HAS2 (Hyaluronan synthase 2) in Homo sapiens

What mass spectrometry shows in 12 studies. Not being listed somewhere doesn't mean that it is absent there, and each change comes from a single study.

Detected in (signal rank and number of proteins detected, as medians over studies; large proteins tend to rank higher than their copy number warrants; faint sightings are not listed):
- trophectoderm-like cells [#600 of 8600 (1 study)]
- skeletal muscle fibers [#1300 of 3200 (1 study)]
- TIG-3 cells [#3100 of 6700 (1 study)]
- fibroblasts [#4000 of 7600 (1 study)]
- BT-549 cells [#4500 of 7500 (1 study)]
- lentoid bodies [#5300 of 8700 (1 study)]

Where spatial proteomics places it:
- plasma membrane [SGBS preadipocytes]

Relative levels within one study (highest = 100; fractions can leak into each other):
- fractions of MDA-MB-231 cells: large extracellular vesicles 100, small extracellular vesicles 35, motile vesicles 29, blebbisomes 5

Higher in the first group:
- day 4 of differentiation vs day 0 iPSCs [human Ff-I01 iPSCs differentiated into hepatocyte-like cells in 2D culture]: 9x (n=2)
- day 7 of differentiation vs day 0 iPSCs [human Ff-I01 iPSCs differentiated into hepatocyte-like cells in 2D culture]: 4.8x (n=3)
- day 9 of differentiation vs day 0 iPSCs [human Ff-I01 iPSCs differentiated into hepatocyte-like cells in 2D culture]: 4.7x (n=3)
- day 11 of differentiation vs day 0 iPSCs [human Ff-I01 iPSCs differentiated into hepatocyte-like cells in 2D culture]: 2.3x (n=3); this study has 3 more such comparisons
- differentiation for 10 days vs undifferentiated, wild type [human SH-SY5Y neuroblastoma cells]: quantified only in WT differentiated 10 (n=3)

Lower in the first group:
- replicative senescent vs proliferative [NP-40-insoluble fraction of human IMR90 lung fibroblasts]: 2.2x (n=4)
- replicative senescent vs proliferative, both ATP-supplemented [NP-40-insoluble fraction of human IMR90 lung fibroblasts]: 2.4x (n=4)
- replicative senescent vs proliferative [NP-40-soluble fraction of human IMR90 lung fibroblasts]: 1.9x (n=4)
- replicative senescent vs proliferative, both ATP-supplemented [NP-40-soluble fraction of human IMR90 lung fibroblasts]: 2.1x (n=4)
- replicative senescent vs proliferative [total lysate of human IMR90 lung fibroblasts]: 2x (n=4)
- Inflachromene (5 days) vs untreated [proliferative early-passage human IMR90 lung fibroblasts]: 3.1x (n=3)
- DMAG-17 (3 days) vs untreated [proliferative early-passage human IMR90 lung fibroblasts]: 1.7x (n=3)
- serum starvation (0.01% FBS, 1 day) vs complete medium [proliferative early-passage human IMR90 lung fibroblasts]: 4.3x (n=3)
- TGF-β for 48 h (samples labelled tgfb_1ug) vs untreated [primary human kidney proximal tubular epithelial cells (hTECs) expanded in culture]: 1.5x (n=3)
- TGF-β for 48 h (samples labelled tgfb_2ug) vs untreated [primary human kidney proximal tubular epithelial cells (hTECs) expanded in culture]: 1.4x (n=3)